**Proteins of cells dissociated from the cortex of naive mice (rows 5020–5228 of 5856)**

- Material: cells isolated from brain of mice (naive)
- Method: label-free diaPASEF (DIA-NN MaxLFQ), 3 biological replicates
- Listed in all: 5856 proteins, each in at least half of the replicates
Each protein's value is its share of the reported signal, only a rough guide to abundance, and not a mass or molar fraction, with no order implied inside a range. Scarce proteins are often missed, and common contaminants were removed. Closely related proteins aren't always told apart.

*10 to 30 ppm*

| symbol | protein name |
| --- | --- |
| Aars2 | Alanine--tRNA ligase, mitochondrial |
| Abcb1a | ATP-dependent translocase ABCB1 |
| Abcc1 | Multidrug resistance-associated protein 1 |
| Abhd3 | Phospholipase ABHD3 |
| Abhd5 | 1-acylglycerol-3-phosphate O-acyltransferase ABHD5 |
| Abi3 | ABI gene family member 3 |
| Ackr1 | Atypical chemokine receptor 1 |
| Adcy6 | Adenylate cyclase type 6 |
| Agrn | Agrin |
| Agtpbp1 | Cytosolic carboxypeptidase 1 |
| Amer2 | APC membrane recruitment protein 2 |
| Amy1 | Alpha-amylase 1 |
| Ankh | Mineralization regulator ANKH |
| Ap1g2 | AP-1 complex subunit gamma-like 2 |
| Arid1b | AT-rich interactive domain-containing protein 1B |
| Armcx3 | Armadillo repeat-containing X-linked protein 3 |
| Asph | Aspartyl/asparaginyl beta-hydroxylase |
| Atg13 | Autophagy-related protein 13 |
| Atrx | Transcriptional regulator ATRX |
| Azi2 | 5-azacytidine-induced protein 2 |
| Bad | Bcl2-associated agonist of cell death |
| Bcam | Basal cell adhesion molecule |
| Borcs5 | BLOC-1-related complex subunit 5 |
| Btaf1 | B-TFIID TATA-box-binding protein-associated factor 1 |
| C1qtnf5 | Complement C1q tumor necrosis factor-related protein 5 |
| Ccdc85b | Coiled-coil domain-containing protein 85B |
| Ccdc85c | Coiled-coil domain-containing protein 85C |
| Ccnb1 | G2/mitotic-specific cyclin-B1 |
| Cd151 | CD151 antigen |
| Cdc23 | Cell division cycle protein 23 homolog |
| Cdc27 | Cell division cycle protein 27 homolog |
| Cdh8 | Cadherin-8 |
| Cers1 | Ceramide synthase 1 |
| Cert1 | Ceramide transfer protein |
| Clcn2 | Chloride channel protein 2 |
| Cog7 | Conserved oligomeric Golgi complex subunit 7 |
| Coil | Coilin |
| Commd1 | COMM domain-containing protein 1 |
| Cpm | Carboxypeptidase M |
| Cpne7 | Copine-7 |
| Cpped1 | Serine/threonine-protein phosphatase CPPED1 |
| Crbn | Protein cereblon |
| Creg1 | Protein CREG1 |
| Crppa | D-ribitol-5-phosphate cytidylyltransferase |
| Csmd1 | CUB and sushi domain-containing protein 1 |
| Ctcf | Transcriptional repressor CTCF |
| Ctps2 | CTP synthase 2 |
| Ctsf | Cathepsin F |
| Cyp2j9 | Cytochrome P450 CYP2J9 |
| Dazap1 | DAZ-associated protein 1 |
| Dcx | Neuronal migration protein doublecortin |
| Dennd4a | DENN/MADD domain-containing 4A |
| Deptor | DEP domain-containing mTOR-interacting protein |
| Diablo | Diablo IAP-binding mitochondrial protein |
| Dnajb12 | DnaJ homolog subfamily B member 12 |
| Dner | Delta and Notch-like epidermal growth factor-related receptor |
| Dock11 | Dedicator of cytokinesis protein 11 |
| Dock5 | Dedicator of cytokinesis protein 5 |
| Dph1 | 2-(3-amino-3-carboxypropyl)histidine synthase subunit 1 |
| Dph2 | 2-(3-amino-3-carboxypropyl)histidine synthase subunit 2 |
| Dpm3 | Dolichol-phosphate mannosyltransferase subunit 3 |
| Dsp | Desmoplakin |
| Dusp23 | Dual specificity protein phosphatase 23 |
| Elavl3 | ELAV-like protein 3 |
| Enpp2 | Autotaxin |
| Erlin1 | Erlin-1 |
| Exd2 | Exonuclease 3'-5' domain-containing protein 2 |
| Fam98b | Protein FAM98B |
| Fbxo42 | F-box only protein 42 |
| Fcho2 | F-BAR domain only protein 2 |
| Fip1l1 | Pre-mRNA 3'-end-processing factor FIP1 |
| Frmd8 | FERM domain-containing protein 8 |
| Frmpd3 | FERM and PDZ domain-containing 3 |
| Fut11 | GDP-fucose protein O-fucosyltransferase 4 |
| Gale | UDP-glucose 4-epimerase |
| Galnt10 | Polypeptide N-acetylgalactosaminyltransferase 10 |
| Gamt | Guanidinoacetate N-methyltransferase |
| Gpatch8 | G patch domain-containing protein 8 |
| Gpc5 | Glypican-5 |
| Grik2 | Glutamate receptor ionotropic, kainate 2 |
| Gsta3 | Glutathione S-transferase A3 |
| H2-L | H-2 class I histocompatibility antigen, L-D alpha chain |
| Hdac2 | Histone deacetylase 2 |
| Hdgfl3 | Hepatoma-derived growth factor-related protein 3 |
| Hid1 | Protein HID1 |
| Hmgcs2 | Hydroxymethylglutaryl-CoA synthase, mitochondrial |
| Hycc1 | Hyccin |
| Ica1l | Islet cell autoantigen 1-like protein |
| Ifit3 | Interferon-induced protein with tetratricopeptide repeats 3 |
| Igfals | Insulin-like growth factor-binding protein complex acid labile subunit |
| Inpp4b | Type II inositol 3,4-bisphosphate 4-phosphatase |
| Inpp5k | Inositol polyphosphate 5-phosphatase K |
| Itga1 | Integrin alpha-1 |
| Jam2 | Junctional adhesion molecule B |
| Kbtbd3 | Kelch repeat and BTB domain-containing protein 3 |
| Klc4 | Kinesin light chain 4 |
| Lamb1 | Laminin subunit beta-1 |
| Lurap1 | Leucine rich adaptor protein 1 |
| Luzp2 | Leucine zipper protein 2 |
| Ly6c2 | Lymphocyte antigen 6C2 |
| Maged1 | Melanoma-associated antigen D1 |
| Manba | Beta-mannosidase |
| Map3k10 | Mitogen-activated protein kinase kinase kinase 10 |
| Mavs | Mitochondrial antiviral-signaling protein |
| Med23 | Mediator of RNA polymerase II transcription subunit 23 |
| Minpp1 | Multiple inositol polyphosphate phosphatase 1 |
| Mkln1 | Muskelin |
| Mlip | Muscular LMNA-interacting protein |
| Mmp17 | Matrix metalloproteinase-17 |
| Mrpl48 | Large ribosomal subunit protein mL48 |
| Mrpl49 | Large ribosomal subunit protein mL49 |
| Mrpl54 | Large ribosomal subunit protein mL54 |
| Mrpl55 | Large ribosomal subunit protein mL55 |
| Mrps18b | Small ribosomal subunit protein mS40 |
| Mtif3 | Translation initiation factor IF-3, mitochondrial |
| Mvd | Diphosphomevalonate decarboxylase |
| N4bp1 | NEDD4-binding protein 1 |
| Nap1l5 | Nucleosome assembly protein 1-like 5 |
| Ncaph2 | Condensin-2 complex subunit H2 |
| Ncbp1 | Nuclear cap-binding protein subunit 1 |
| Nr3c1 | Glucocorticoid receptor |
| Nrp1 | Neuropilin-1 |
| Nubp2 | Cytosolic Fe-S cluster assembly factor NUBP2 |
| Nudcd2 | NudC domain-containing protein 2 |
| Nudt19 | Acyl-coenzyme A diphosphatase NUDT19 |
| Nup37 | Nucleoporin Nup37 |
| Nxph2 | Neurexophilin-2 |
| Nyap2 | Neuronal tyrosine-phosphorylated phosphoinositide-3-kinase adapter 2 |
| Osbpl11 | Oxysterol-binding protein-related protein 11 |
| Osbpl3 | Oxysterol-binding protein-related protein 3 |
| Otud4 | OTU domain-containing protein 4 |
| Otud7a | OTU domain-containing protein 7A |
| Pak6/Pak5 | Serine/threonine-protein kinase PAK 6 |
| Pdcd4 | Programmed cell death protein 4 |
| Pdcl3 | Phosducin-like protein 3 |
| Pde8b | High affinity cAMP-specific and IBMX-insensitive 3',5'-cyclic phosphodiesterase 8B |
| Pex3 | Peroxisomal biogenesis factor 3 |
| Phactr2 | Phosphatase and actin regulator |
| Pik3ca | Phosphatidylinositol 4,5-bisphosphate 3-kinase catalytic subunit alpha isoform |
| Pir | Pirin |
| Pld2 | Phospholipase D2 |
| Plekha2 | Pleckstrin homology domain-containing family A member 2 |
| Plekho2 | Pleckstrin homology domain-containing family O member 2 |
| Pofut1 | GDP-fucose protein O-fucosyltransferase 1 |
| Ppfia1 | Ppfia1 protein |
| Ppip5k1 | Inositol hexakisphosphate and diphosphoinositol-pentakisphosphate kinase 1 |
| Psmd10 | 26S proteasome non-ATPase regulatory subunit 10 |
| Ptp4a2 | Protein tyrosine phosphatase type IVA 2 |
| Ptpn2 | Tyrosine-protein phosphatase non-receptor type 2 |
| Q3UE31 | Uncharacterized protein KIAA0930 homolog |
| Q9CYI0 | Protein Njmu-R1 |
| Qtrt1 | Queuine tRNA-ribosyltransferase catalytic subunit 1 |
| Rdh13 | Retinol dehydrogenase 13 |
| Reep6 | Receptor expression-enhancing protein 6 |
| Retreg3 | Reticulophagy regulator 3 |
| Rnf11 | RING finger protein 11 |
| Rpap1 | RNA polymerase II-associated protein 1 |
| Rpl37a | Large ribosomal subunit protein eL43 |
| Rufy1 | RUN and FYVE domain-containing protein 1 |
| S100a10 | Protein S100-A10 |
| Sae1 | SUMO-activating enzyme subunit 1 |
| Sart1 | U4/U6.U5 tri-snRNP-associated protein 1 |
| Sdhaf4 | Succinate dehydrogenase assembly factor 4, mitochondrial |
| Sec61a1 | Protein transport protein Sec61 subunit alpha isoform 1 |
| Sephs2 | Selenide, water dikinase 2 |
| Serpine2 | Glia-derived nexin |
| Setd3 | Actin-histidine N-methyltransferase |
| Sf3b6 | Splicing factor 3B subunit 6 |
| Sh2d5 | SH2 domain-containing protein 5 |
| Sipa1l2 | Signal-induced proliferation-associated 1-like protein 2 |
| Slc35b1 | Solute carrier family 35 member B1 |
| Smarcd1 | SWI/SNF-related matrix-associated actin-dependent regulator of chromatin subfamily D member 1 |
| Smg5 | Nonsense-mediated mRNA decay factor SMG5 |
| Smpd1 | Sphingomyelin phosphodiesterase |
| Sntb1 | Beta-1-syntrophin |
| Snx19 | Sorting nexin-19 |
| Specc1l | Cytospin-A |
| Speg | Striated muscle-specific serine/threonine-protein kinase |
| Spock1 | Testican-1 |
| Stambpl1 | AMSH-like protease |
| Stx3 | Syntaxin-3 |
| Taf9 | Transcription initiation factor TFIID subunit 9 |
| Tbl1x | F-box-like/WD repeat-containing protein TBL1X |
| Thoc2 | THO complex subunit 2 |
| Tinagl1 | Tubulointerstitial nephritis antigen-like |
| Tmed2 | Transmembrane emp24 domain-containing protein 2 |
| Tmed8 | Protein TMED8 |
| Tmem186 | Transmembrane protein 186 |
| Tmem266 | Transmembrane protein 266 |
| Tmsb10 | Thymosin beta-10 |
| Tnfaip8 | Tumor necrosis factor alpha-induced protein 8 |
| Tnks | Poly [ADP-ribose] polymerase tankyrase-1 |
| Tns3 | Tensin-3 |
| Top3b | DNA topoisomerase 3-beta-1 |
| Traf3 | TNF receptor-associated factor 3 |
| Trmt10c | tRNA methyltransferase 10 homolog C |
| Ttc38 | Tetratricopeptide repeat protein 38 |
| Ube2q1 | Ubiquitin-conjugating enzyme E2 Q1 |
| Use1 | Vesicle transport protein USE1 |
| Usp22 | Ubiquitin carboxyl-terminal hydrolase 22 |
| Usp35 | Ubiquitin-specific peptidase 35 |
| Vars2 | Valine--tRNA ligase, mitochondrial |
| Wdfy4 | WD repeat- and FYVE domain-containing protein 4 |
| Yif1b | Protein YIF1B |
| Yipf6 | Protein YIPF6 |
| Zbtb16 | Zinc finger and BTB domain-containing 16 |
| Zbtb8os | Protein archease |
| Zc3h7b | Zinc finger CCCH type-containing 7B |
| Zmym2 | Zinc finger MYM-type protein 2 |